# Proteins of chloroplasts isolated from wheat seedling leaves grown in normal nutrient solution (1 to 275 of 551)

Chloroplasts were purified on a Percoll gradient from leaves of hydroponically grown seedlings of the bread wheat cultivar Zhongmai 175 at the three-leaf stage. These are the untreated control seedlings, harvested 48 h after the start of a parallel salt and drought stress experiment. Proteins were extracted with phenol and measured by label-free mass spectrometry.

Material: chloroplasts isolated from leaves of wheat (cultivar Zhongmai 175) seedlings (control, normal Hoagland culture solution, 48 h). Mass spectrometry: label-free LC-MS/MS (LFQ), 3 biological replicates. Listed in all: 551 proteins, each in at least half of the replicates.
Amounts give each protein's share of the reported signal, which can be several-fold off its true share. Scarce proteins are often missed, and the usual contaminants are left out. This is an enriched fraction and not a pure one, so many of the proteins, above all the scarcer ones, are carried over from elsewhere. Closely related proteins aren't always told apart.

| rank | id | protein | amount (%) | detected in |
| --- | --- | --- | --- | --- |
| 1 | atpB | ATP synthase subunit beta, chloroplastic | 12 | 3/3 |
| 2 | atpA | ATP synthase subunit alpha, chloroplastic | 7 | 3/3 |
| 3 | OEEP | Oxygen evolving enhancer protein | 6 | 3/3 |
| 4 | CAMPLR22A2D_LOCUS2058 | Oxygen-evolving enhancer protein 3, chloroplastic | 3.8 | 3/3 |
| 5 | CAMPLR22A2D_LOCUS2148 | F-ATPase gamma subunit | 3.7 | 3/3 |
| 6 | A0A096URP1 | Chlorophyll a-b binding protein, chloroplastic | 2.7 | 3/3 |
| 7 | A0A3B5Y384 | Chlorophyll a-b binding protein, chloroplastic | 2.6 | 3/3 |
| 8 | PSBP | Oxygen-evolving enhancer protein 2, chloroplastic | 2.5 | 3/3 |
| 9 | A0A3B6N1I7 | Photosystem I reaction center subunit II, chloroplastic | 2.4 | 3/3 |
| 10 | psaC | Photosystem I iron-sulfur center | 2.2 | 3/3 |
| 11 | LOC123164362 | Ferredoxin--NADP reductase, chloroplastic | 2 | 3/3 |
| 12 | petC | Cytochrome b6-f complex iron-sulfur subunit, chloroplastic | 1.9 | 3/3 |
| 13 | FBA6 | Fructose-bisphosphate aldolase | 1.7 | 3/3 |
| 14 | petA | Cytochrome f | 1.6 | 3/3 |
| 15 | CAMPLR22A2D_LOCUS3228 | Chlorophyll a-b binding protein, chloroplastic | 1.5 | 3/3 |
| 16 | rbcL | Ribulose bisphosphate carboxylase large chain | 1.4 | 3/3 |
| 17 | fnr | Ferredoxin--NADP reductase, chloroplastic | 1.4 | 3/3 |
| 18 | A0A3B6A0F0 | Chlorophyll a-b binding protein, chloroplastic | 1.1 | 3/3 |
| 19 | A0A3B6I3R2 | Plastocyanin | 1.1 | 3/3 |
| 20 | CBP2 | Chlorophyll a-b binding protein, chloroplastic | 1.1 | 3/3 |
| 21 | A0A3B6N134 | Uncharacterized protein | 1 | 3/3 |
| 22 | LOC123054409 | PEROXIDASE_4 domain-containing protein | 1 | 3/3 |
| 23 | A0A3B6SVK1 | PSII_BNR domain-containing protein | 0.96 | 3/3 |
| 24 | LOC123068639 | Chlorophyll a-b binding protein, chloroplastic | 0.92 | 3/3 |
| 25 | W5GFA4 | Chlorophyll a-b binding protein, chloroplastic | 0.88 | 3/3 |
| 26 | LOC123145464 | ATP synthase delta chain, chloroplastic | 0.84 | 3/3 |
| 27 | LOC123096060 | Serine hydroxymethyltransferase | 0.78 | 3/3 |
| 28 | A0A1D5ZLT0 | Chlorophyll a-b binding protein, chloroplastic | 0.74 | 3/3 |
| 29 | CAMPLR22A2D_LOCUS1000 | Photosystem I reaction center subunit N, chloroplastic | 0.71 | 3/3 |
| 30 | A0A3B6NUI6 | Geranylgeranyl hydrogenase | 0.69 | 3/3 |
| 31 | LOC123055054 | TPM_phosphatase domain-containing protein | 0.69 | 3/3 |
| 32 | A0A3B6RJE9 | PPIase cyclophilin-type domain-containing protein | 0.68 | 3/3 |
| 33 | A0A3B6NWL9 | Photosystem II polypeptide | 0.63 | 3/3 |
| 34 | A0A3B6ENX2 | Rhodanese domain-containing protein | 0.62 | 3/3 |
| 35 | atpE | ATP synthase epsilon chain, chloroplastic | 0.6 | 3/3 |
| 36 | A0A3B6MXE7 | Photosystem I reaction center subunit III | 0.57 | 3/3 |
| 37 | LOC123165221 | Plastocyanin | 0.56 | 3/3 |
| 38 | A0A3B6AWZ1 | Chlorophyll a-b binding protein, chloroplastic | 0.54 | 3/3 |
| 39 | LOC123061740 | Glycine cleavage system P protein | 0.54 | 3/3 |
| 40 | TRAES_3BF239200010CFD_c1 | NmrA domain-containing protein | 0.53 | 3/3 |
| 41 | CAMPLR22A2D_LOCUS1931 | Chlorophyll a-b binding protein, chloroplastic | 0.5 | 3/3 |
| 42 | A0A3B6JFK1 | Photosynthetic NDH subunit of subcomplex B 1, chloroplastic | 0.5 | 3/3 |
| 43 | atp2 | ATP synthase subunit beta | 0.49 | 3/3 |
| 44 | psbD | Photosystem II D2 protein | 0.47 | 3/3 |
| 45 | FBA9 | Fructose-bisphosphate aldolase | 0.47 | 3/3 |
| 46 | LOC123084883 | Photosynthetic NDH subunit of subcomplex B 2, chloroplastic | 0.47 | 3/3 |
| 47 | LOC123138125 | Rhodanese domain-containing protein | 0.46 | 3/3 |
| 48 | A0A3B5XSZ5 | Peptidyl-prolyl cis-trans isomerase | 0.42 | 3/3 |
| 49 | LOC123114022 | Uncharacterized protein | 0.4 | 3/3 |
| 50 | A0A3B6QLB3 | Glycine cleavage system H protein | 0.39 | 3/3 |
| 51 | LOC123112454 | NAD(P)-bd_dom domain-containing protein | 0.39 | 3/3 |
| 52 | PRX1 | Peroxiredoxin Q, chloroplastic | 0.38 | 3/3 |
| 53 | A0A3B6N1F1 | Chlorophyll a-b binding protein, chloroplastic | 0.36 | 3/3 |
| 54 | A0A3B6JED8 | PsbP domain-containing protein | 0.34 | 3/3 |
| 55 | FtsH2 | ATP-dependent zinc metalloprotease | 0.34 | 3/3 |
| 56 | LOC123189930 | NAD(P)H-quinone oxidoreductase subunit M, chloroplastic | 0.34 | 3/3 |
| 57 | A0A3B5ZUB2 | PAP_fibrillin domain-containing protein | 0.33 | 3/3 |
| 58 | A0A3B6DJ31 | Aminomethyltransferase | 0.33 | 3/3 |
| 59 | CAMPLR22A2D_LOCUS1913 | PPIase cyclophilin-type domain-containing protein | 0.33 | 3/3 |
| 60 | A0A3B6TIA2 | PsbP domain-containing protein | 0.3 | 3/3 |
| 61 | A0A3B5ZST7 | NADPH-protochlorophyllide oxidoreductase | 0.3 | 3/3 |
| 62 | CAMPLR22A2D_LOCUS546 | Ribulose bisphosphate carboxylase small chain | 0.3 | 3/3 |
| 63 | TRAES_3BF044200210CFD_c1 | Photosystem II 22 kDa protein, chloroplastic | 0.29 | 3/3 |
| 64 | petB | Cytochrome b6 | 0.29 | 3/3 |
| 65 | psbA | Photosystem II protein D1 | 0.27 | 3/3 |
| 66 | LOC123162610 | AAA domain-containing protein | 0.26 | 3/3 |
| 67 | A0A3B6IQZ5 | Photosystem II repair protein PSB27-H1, chloroplastic | 0.26 | 3/3 |
| 68 | A0A3B6PTB4 | Thylakoid bound ascorbate peroxidase | 0.25 | 3/3 |
| 69 | LOC123163859 | Thylakoid membrane protein slr0575 | 0.24 | 3/3 |
| 70 | LOC123152634 | Chlorophyll a-b binding protein, chloroplastic | 0.24 | 3/3 |
| 71 | ndhH | NAD(P)H-quinone oxidoreductase subunit H, chloroplastic | 0.24 | 3/3 |
| 72 | psbB | Photosystem II CP47 reaction center protein | 0.24 | 3/3 |
| 73 | LOC123047687 | Thylakoid lumenal 17.4 kDa protein, chloroplastic | 0.23 | 3/3 |
| 74 | LOC123046551 | PEROXIDASE_4 domain-containing protein | 0.22 | 3/3 |
| 75 | A0A3B6EG07 | MAR-binding filament-like protein 1 | 0.22 | 3/3 |
| 76 | LOC123044018 | PAP_fibrillin domain-containing protein | 0.21 | 3/3 |
| 77 | CAMPLR22A2D_LOCUS3247 | Uncharacterized protein | 0.21 | 3/3 |
| 78 | LOC123131688 | hydroperoxide dehydratase | 0.2 | 3/3 |
| 79 | A0A3B6HWM5 | ATPase_AAA_core domain-containing protein | 0.2 | 3/3 |
| 80 | A0A341YEW4 | Chlorophyll a-b binding protein, chloroplastic | 0.19 | 3/3 |
| 81 | A0A3B6RNY5 | Maintenance of Photosystem II under High light 2 C-terminal domain-containing protein | 0.19 | 3/3 |
| 82 | A0A3B6KQS0 | Uncharacterized protein | 0.19 | 2/3 |
| 83 | A0A1D5XBW6 | PsbP domain-containing protein | 0.18 | 3/3 |
| 84 | psbC | Photosystem II CP43 reaction center protein | 0.18 | 3/3 |
| 85 | A0A3B6TQN0 | Peptidylprolyl isomerase | 0.17 | 3/3 |
| 86 | ndhJ | NAD(P)H-quinone oxidoreductase subunit J, chloroplastic | 0.17 | 3/3 |
| 87 | psbE | Cytochrome b559 subunit alpha | 0.17 | 3/3 |
| 88 | LOC123088498 | Ferredoxin--NADP reductase, chloroplastic | 0.16 | 3/3 |
| 89 | LOC123189027 | VDE domain-containing protein | 0.16 | 3/3 |
| 90 | A0A3B6JIP4 | Thioredoxin domain-containing protein | 0.16 | 3/3 |
| 91 | LOC123135392 | Ferredoxin--NADP reductase, chloroplastic | 0.15 | 3/3 |
| 92 | LOC123137789 | Thylakoid lumenal protein TL20.3, chloroplastic | 0.15 | 3/3 |
| 93 | A0A3B6JFW7 | Photosynthetic NDH subunit of lumenal location 2, chloroplastic | 0.15 | 3/3 |
| 94 | LOC123103904 | Chlorophyll a-b binding protein, chloroplastic | 0.14 | 3/3 |
| 95 | W4ZSM1 | Photosystem I reaction center subunit VI | 0.14 | 3/3 |
| 96 | A0A3B6DA68 | Chlorophyll a-b binding protein, chloroplastic | 0.14 | 3/3 |
| 97 | LOC123191751 | NAD(P)H-quinone oxidoreductase subunit S, chloroplastic | 0.14 | 3/3 |
| 98 | A0A3B6QHQ3 | Peptidylprolyl isomerase | 0.14 | 3/3 |
| 99 | A0A3B6MZY9 | Uncharacterized protein | 0.13 | 3/3 |
| 100 | zip1 | Leucine zipper protein zip1 | 0.13 | 3/3 |
| 101 | TRAES_3BF167600010CFD_c1 | Uncharacterized protein | 0.13 | 3/3 |
| 102 | atpF | ATP synthase subunit b, chloroplastic | 0.13 | 3/3 |
| 103 | A0A3B6MWQ6 | Rhodanese domain-containing protein | 0.12 | 3/3 |
| 104 | TRAES_3BF060500130CFD_c1 | Peptidyl-prolyl cis-trans isomerase | 0.12 | 3/3 |
| 105 | A0A3B6D9B3 | TPM_phosphatase domain-containing protein | 0.12 | 3/3 |
| 106 | A0A3B6HQK1 | ATP synthase subunit b', chloroplastic | 0.11 | 3/3 |
| 107 | A0A3B6MM89 | PsbP domain-containing protein | 0.11 | 3/3 |
| 108 | A0A3B6NMB1 | DUF3119 family protein | 0.11 | 3/3 |
| 109 | A0A3B6A1A2 | PDZ domain-containing protein | 0.11 | 3/3 |
| 110 | A0A3B6HVN4 | Ycf54-like protein | 0.1 | 3/3 |
| 111 | LOC123180227 | Dihydrolipoyl dehydrogenase | 0.1 | 3/3 |
| 112 | RBCS3 | Ribulose bisphosphate carboxylase small subunit, chloroplastic 3 | 0.1 | 3/3 |
| 113 | A0A3B5YYE4 | CAAD domain-containing protein | 0.094 | 3/3 |
| 114 | A0A3B6IV09 | bPH_2 domain-containing protein | 0.093 | 3/3 |
| 115 | A0A3B6TYJ2 | PsbP domain-containing protein | 0.092 | 3/3 |
| 116 | TRAES_3BF154700090CFD_c1 | PsbP domain-containing protein | 0.088 | 3/3 |
| 117 | A0A3B6JMT4 | Glyceraldehyde-3-phosphate dehydrogenase | 0.087 | 3/3 |
| 118 | A0A3B6LP05 | Peptidylprolyl isomerase | 0.087 | 3/3 |
| 119 | A0A3B5XYP5 | Chloroplast inner envelope protein | 0.086 | 3/3 |
| 120 | A0A3B6MJI8 | Protoporphyrinogen oxidase | 0.086 | 3/3 |
| 121 | A0A3B6KHU9 | Rhodanese domain-containing protein | 0.085 | 3/3 |
| 122 | A0A3B6NKM3 | Peptidylprolyl isomerase | 0.085 | 3/3 |
| 123 | A0A3B6A1V2 | Malate dehydrogenase | 0.084 | 3/3 |
| 124 | A0A3B6INI6 | Protein kinase domain-containing protein | 0.083 | 3/3 |
| 125 | A0A3B6B185 | PsbP domain-containing protein | 0.082 | 3/3 |
| 126 | A0A3B6GV04 | NAD(P)-bd_dom domain-containing protein | 0.082 | 3/3 |
| 127 | A0A3B5Y0F4 | Tocopherol cyclase | 0.078 | 3/3 |
| 128 | A0A3B6SEW0 | Rubredoxin-like domain-containing protein | 0.078 | 3/3 |
| 129 | LOC123190508 | Lipocln_cytosolic_FA-bd_dom domain-containing protein | 0.076 | 3/3 |
| 130 | A0A3B5XZJ7 | Chloroplast inner envelope protein | 0.075 | 3/3 |
| 131 | LOC123119080 | Lipoxygenase | 0.073 | 3/3 |
| 132 | A0A3B5XXL7 | Protein kinase domain-containing protein | 0.073 | 3/3 |
| 133 | pds | Phytoene desaturase enzyme | 0.072 | 3/3 |
| 134 | A0A3B6FTI5 | Rhodanese domain-containing protein | 0.071 | 3/3 |
| 135 | 1C14.5 | Peptidylprolyl isomerase | 0.071 | 3/3 |
| 136 | A0A3B6HRC1 | DUF7880 domain-containing protein | 0.071 | 3/3 |
| 137 | A0A3B6B478 | PEROXIDASE_4 domain-containing protein | 0.071 | 3/3 |
| 138 | ndhK | NAD(P)H-quinone oxidoreductase subunit K, chloroplastic | 0.07 | 3/3 |
| 139 | LOC123148649 | PPIase cyclophilin-type domain-containing protein | 0.07 | 3/3 |
| 140 | LOC123044554 | Chlorophyll a-b binding protein, chloroplastic | 0.069 | 3/3 |
| 141 | LOC123138290 | Glycine cleavage system H protein | 0.069 | 3/3 |
| 142 | A0A3B6AYC0 | PSI-K | 0.069 | 2/3 |
| 143 | LOC123148043 | Ferredoxin--NADP reductase, chloroplastic | 0.067 | 3/3 |
| 144 | A0A3B6BYG5 | Peptidylprolyl isomerase | 0.067 | 3/3 |
| 145 | A0A3B6EGI5 | Carbonic anhydrase | 0.067 | 3/3 |
| 146 | A0A3B6RFL1 | Glutaredoxin domain-containing protein | 0.066 | 3/3 |
| 147 | LOC123181948 | TPM_phosphatase domain-containing protein | 0.065 | 3/3 |
| 148 | LOC123103328 | PAP_fibrillin domain-containing protein | 0.064 | 3/3 |
| 149 | GLU1A/GLU1C | 4-hydroxy-7-methoxy-3-oxo-3,4-dihydro-2H-1,4-benzoxazin-2-yl glucoside beta-D-glucosidase 1a, chloroplastic | 0.064 | 3/3 |
| 150 | A0A3B6PNI9 | Elongation factor Tu | 0.063 | 3/3 |
| 151 | LOC123121963 | NAD(P)-bd_dom domain-containing protein | 0.063 | 3/3 |
| 152 | A0A3B6EB28 | Uncharacterized protein | 0.062 | 3/3 |
| 153 | A0A3B6JNG4 | mitochondrial processing peptidase | 0.062 | 3/3 |
| 154 | A0A3B6RR14 | Peptidylprolyl isomerase | 0.062 | 3/3 |
| 155 | LOC123152998 | 2Fe-2S ferredoxin-type domain-containing protein | 0.059 | 3/3 |
| 156 | A0A3B5ZZX9 | Protein kinase domain-containing protein | 0.059 | 3/3 |
| 157 | CAMPLR22A2D_LOCUS3248 | Glyceraldehyde-3-phosphate dehydrogenase | 0.059 | 3/3 |
| 158 | A0A3B6RGM5 | Aldedh domain-containing protein | 0.058 | 3/3 |
| 159 | A0A3B6NXJ5 | Uncharacterized protein | 0.058 | 3/3 |
| 160 | ndhI | NADH-plastoquinone oxidoreductase subunit I | 0.058 | 3/3 |
| 161 | A0A3B6AXV5 | Peptidylprolyl isomerase | 0.057 | 3/3 |
| 162 | LOC123044829 | Chaperonin CPN60-2, mitochondrial | 0.057 | 3/3 |
| 163 | LOC123132042 | Mitochondrial ATP synthase | 0.056 | 3/3 |
| 164 | LOC123113439 | Thioredoxin domain-containing protein | 0.054 | 3/3 |
| 165 | A0A3B5ZXF0 | Protein kinase domain-containing protein | 0.053 | 3/3 |
| 166 | P12782 | Phosphoglycerate kinase, chloroplastic | 0.053 | 3/3 |
| 167 | A0A3B6MXQ2 | FMN hydroxy acid dehydrogenase domain-containing protein | 0.052 | 3/3 |
| 168 | A0A3B6FVU1 | Rhodanese domain-containing protein | 0.051 | 3/3 |
| 169 | psaB | Photosystem I P700 chlorophyll a apoprotein A2 | 0.048 | 3/3 |
| 170 | A0A3B6NUB9 | Peptidase S49 domain-containing protein | 0.048 | 3/3 |
| 171 | A0A3B6FI94 | MAR-binding filament-like protein 1-1 | 0.047 | 3/3 |
| 172 | A0A3B6QBS6 | hydroperoxide dehydratase | 0.047 | 3/3 |
| 173 | A0A3B6NXB6 | Thylakoid-bound ascorbate peroxidase | 0.047 | 3/3 |
| 174 | TRAES_3BF021600150CFD_c1 | NAD(P)H-quinone oxidoreductase subunit N, chloroplastic | 0.045 | 3/3 |
| 175 | A0A3B6TQF2 | PsbP domain-containing protein | 0.045 | 3/3 |
| 176 | ctpA | D1 protease | 0.044 | 3/3 |
| 177 | LOC123149645 | Peptidase_S26 domain-containing protein | 0.042 | 3/3 |
| 178 | LOC123047182 | Uncharacterized protein | 0.041 | 3/3 |
| 179 | LOC123091344 | FAD-binding domain-containing protein | 0.041 | 3/3 |
| 180 | A0A3B6TID0 | TRANSKETOLASE_1 domain-containing protein | 0.041 | 3/3 |
| 181 | LOC123142939 | Ferredoxin--NADP reductase, chloroplastic | 0.041 | 3/3 |
| 182 | A0A3B6GS26 | MAR-binding filament-like protein 1 | 0.04 | 3/3 |
| 183 | TRAES_3BF177200020CFD_c1 | Uncharacterized protein | 0.04 | 3/3 |
| 184 | A0A3B6C7T4 | Zeaxanthin epoxidase, chloroplastic | 0.04 | 3/3 |
| 185 | CAMPLR22A2D_LOCUS2859 | UVR domain-containing protein | 0.04 | 3/3 |
| 186 | LOC123086806 | Photosynthetic NDH subunit of subcomplex B 1, chloroplastic | 0.04 | 3/3 |
| 187 | LLS1 | Lethal leaf spot1 | 0.039 | 3/3 |
| 188 | CAMPLR22A2D_LOCUS4495 | Uncharacterized protein | 0.039 | 3/3 |
| 189 | A0A3B6NJC3 | Lil3 protein | 0.039 | 3/3 |
| 190 | LOC123090831 | Peptidylprolyl isomerase | 0.038 | 3/3 |
| 191 | LOC123093208 | Photosynthetic NDH subunit of subcomplex B 2, chloroplastic | 0.038 | 3/3 |
| 192 | LOC123151401 | NAD(P)-bd_dom domain-containing protein | 0.038 | 3/3 |
| 193 | VDAC1 | Mitochondrial outer membrane porin | 0.038 | 3/3 |
| 194 | A0A3B6TGT6 | CAAD domain-containing protein | 0.037 | 3/3 |
| 195 | LOC123088190 | Mg-por_mtran_C domain-containing protein | 0.037 | 3/3 |
| 196 | A0A3B6KLP1 | Cysteine synthase | 0.036 | 3/3 |
| 197 | A0A3B6DLF1 | PAP_fibrillin domain-containing protein | 0.036 | 3/3 |
| 198 | LOC123086941 | CBS domain-containing protein | 0.035 | 3/3 |
| 199 | A0A3B6KT79 | Aconitate hydratase | 0.035 | 3/3 |
| 200 | A0A3B6H5M6 | Cofactor assembly of complex C subunit B | 0.035 | 3/3 |
| 201 | CAT1 | Catalase-1 | 0.035 | 3/3 |
| 202 | GS2 | Glutamine synthetase | 0.034 | 3/3 |
| 203 | TRAES_3BF114000090CFD_c1 | Salt stress root protein RS1 | 0.033 | 3/3 |
| 204 | A0A3B6RB14 | RuBisCO large subunit-binding protein subunit beta, chloroplastic | 0.033 | 3/3 |
| 205 | LOC123134517 | Peptidylprolyl isomerase | 0.033 | 3/3 |
| 206 | A0A3B6GRQ6 | Uncharacterized protein | 0.032 | 3/3 |
| 207 | A0A3B6H3E6 | NAD(P)H-quinone oxidoreductase subunit O, chloroplastic | 0.032 | 3/3 |
| 208 | A0A3B6PSR1 | chlorophyll(ide) b reductase | 0.031 | 3/3 |
| 209 | LOC123163668 | GST N-terminal domain-containing protein | 0.031 | 3/3 |
| 210 | LOC123104546 | Photolyase/cryptochrome alpha/beta domain-containing protein | 0.03 | 3/3 |
| 211 | LOC123087095 | NADH dehydrogenase [ubiquinone] iron-sulfur protein 1, mitochondrial | 0.03 | 3/3 |
| 212 | A0A3B6JNT4 | Uncharacterized protein | 0.029 | 3/3 |
| 213 | A0A3B6ITL8 | Rhodanese domain-containing protein | 0.029 | 3/3 |
| 214 | A0A3B6KH16 | Chlorophyll a-b binding protein, chloroplastic | 0.029 | 3/3 |
| 215 | FBA8 | Fructose-bisphosphate aldolase | 0.028 | 3/3 |
| 216 | LOC123128271 | Rhodanese domain-containing protein | 0.028 | 3/3 |
| 217 | W5A874 | Dihydrolipoyl dehydrogenase | 0.028 | 3/3 |
| 218 | A0A3B5Y8W5 | Nucleoside diphosphate kinase | 0.028 | 3/3 |
| 219 | LOC123125885 | Uncharacterized protein | 0.028 | 3/3 |
| 220 | LOC123171591 | Maintenance of Photosystem II under High light 2 C-terminal domain-containing protein | 0.028 | 3/3 |
| 221 | A0A3B6QLA7 | Pyruvate dehydrogenase E1 component subunit alpha | 0.028 | 3/3 |
| 222 | TRAES_3BF169900010CFD_c1 | NAD(P)-bd_dom domain-containing protein | 0.027 | 3/3 |
| 223 | A0A3B5XZQ9 | NADPH-protochlorophyllide oxidoreductase | 0.027 | 3/3 |
| 224 | W5AUD8 | Aminotran_1_2 domain-containing protein | 0.027 | 3/3 |
| 225 | A0A3B6PPR7 | Photosynthetic NDH subunit of subcomplex B 4, chloroplastic | 0.027 | 3/3 |
| 226 | A0A3B6EQ45 | Uncharacterized protein | 0.027 | 3/3 |
| 227 | A0A3B6LVU2 | lactoylglutathione lyase | 0.026 | 3/3 |
| 228 | LOC123080319 | Rhodanese domain-containing protein | 0.026 | 3/3 |
| 229 | W5BEC0 | Isocitrate dehydrogenase | 0.025 | 3/3 |
| 230 | LOC123161171 | SOUL heme-binding protein | 0.025 | 3/3 |
| 231 | RPL9 | Large ribosomal subunit protein bL9c | 0.025 | 3/3 |
| 232 | LOC123181212 | Thylakoid lumenal 17.4 kDa protein, chloroplastic | 0.024 | 3/3 |
| 233 | LOC123113304 | Photosystem II D1 processing protein PSB27-H2, chloroplastic | 0.024 | 3/3 |
| 234 | LOC123105191 | Uncharacterized protein | 0.024 | 3/3 |
| 235 | CAMPLR22A2D_LOCUS3257 | PDZ domain-containing protein | 0.024 | 3/3 |
| 236 | A0A1D6B2M0 | Succinate--CoA ligase | 0.024 | 3/3 |
| 237 | LOC123161995 | Maintenance of Photosystem II under High light 2 C-terminal domain-containing protein | 0.024 | 3/3 |
| 238 | LOC123191121 | Glutathione peroxidase | 0.024 | 3/3 |
| 239 | TRAES_3BF083200070CFD_c1 | Uncharacterized protein | 0.024 | 3/3 |
| 240 | psaA | Photosystem I P700 chlorophyll a apoprotein A1 | 0.023 | 3/3 |
| 241 | A0A3B6FG81 | Uncharacterized protein | 0.023 | 3/3 |
| 242 | A0A3B6TJ01 | Pyruvate dehydrogenase E1 component subunit beta | 0.023 | 3/3 |
| 243 | psbH | Photosystem II reaction center protein H | 0.023 | 3/3 |
| 244 | A0A3B6AZG4 | Transket_pyr domain-containing protein | 0.023 | 3/3 |
| 245 | LOC123125742 | Mitochondrial carnitine/acylcarnitine carrier-like protein | 0.022 | 3/3 |
| 246 | A0A3B6IQC9 | Rieske domain-containing protein | 0.022 | 3/3 |
| 247 | A0A3B6NTF1 | ATP synthase subunit O, mitochondrial | 0.022 | 3/3 |
| 248 | A0A341PIP8 | Uncharacterized protein | 0.022 | 3/3 |
| 249 | LOC123146030 | Photosystem II 10 kDa polypeptide, chloroplastic | 0.021 | 3/3 |
| 250 | Q8GZC1 | Thylakoid-bound ascorbate peroxidase | 0.021 | 3/3 |
| 251 | A0A3B5ZPL7 | Uncharacterized protein | 0.021 | 3/3 |
| 252 | TAA_ctg0954b.00320.1 | Plastid lipid-associated protein/fibrillin conserved domain-containing protein | 0.021 | 3/3 |
| 253 | FKBP19-2AS | Peptidylprolyl isomerase | 0.02 | 3/3 |
| 254 | LOC123119920 | PsbP domain-containing protein | 0.02 | 3/3 |
| 255 | A0A3B6LZ10 | DUF1499 domain-containing protein | 0.02 | 3/3 |
| 256 | ANT-G1/ANT-G2 | ADP,ATP carrier protein 1, mitochondrial | 0.02 | 3/3 |
| 257 | A0A3B6GMS4 | TPR_REGION domain-containing protein | 0.02 | 3/3 |
| 258 | A0A3B6LSL8 | Malate dehydrogenase | 0.02 | 3/3 |
| 259 | A0A3B5Y7Y1 | Ketol-acid reductoisomerase | 0.019 | 3/3 |
| 260 | LOC123137333 | Rhodanese domain-containing protein | 0.019 | 3/3 |
| 261 | LOC123092236 | Ycf54-like protein | 0.019 | 3/3 |
| 262 | A0A3B6SLD5 | PPIase cyclophilin-type domain-containing protein | 0.019 | 3/3 |
| 263 | LOC123145384 | Rhodanese domain-containing protein | 0.018 | 3/3 |
| 264 | LOC123098473 | Photosynthetic NDH subunit of subcomplex B 2, chloroplastic | 0.018 | 3/3 |
| 265 | TRAES_3BF023000010CFD_c1 | Heat shock 70 kDa protein, mitochondrial | 0.018 | 3/3 |
| 266 | A0A3B5ZT15 | ATP synthase subunit gamma, mitochondrial | 0.017 | 3/3 |
| 267 | LOC123078683 | Malate dehydrogenase | 0.017 | 3/3 |
| 268 | LOC123078832 | Glycine cleavage system P protein | 0.017 | 3/3 |
| 269 | A0A3B6IL00 | Uncharacterized protein | 0.017 | 3/3 |
| 270 | LOC123062626 | Uncharacterized protein | 0.017 | 3/3 |
| 271 | A0A3B6C7C6 | PsbP domain-containing protein | 0.017 | 3/3 |
| 272 | P26302 | Phosphoribulokinase, chloroplastic | 0.017 | 3/3 |
| 273 | SOD1.1 | Chloroplast Cu/Zn superoxide dismutase | 0.017 | 3/3 |
| 274 | A0A3B5YYW1 | D-3-phosphoglycerate dehydrogenase | 0.016 | 3/3 |
| 275 | TRAES_3BF067800160CFD_c1 | Cysteine synthase | 0.016 | 3/3 |

The most abundant proteins are thylakoid components: ATP synthase subunits, oxygen-evolving enhancer proteins, light-harvesting chlorophyll a-b binding proteins, photosystem I subunits, the cytochrome b6-f complex and plastocyanin. Rubisco large subunit ranks lower than expected for a stroma-rich organelle, which may mean some stroma was lost during isolation. Photorespiratory enzymes such as glycine cleavage proteins and serine hydroxymethyltransferase, together with a few mitochondrial proteins, point to carry-over from mitochondria.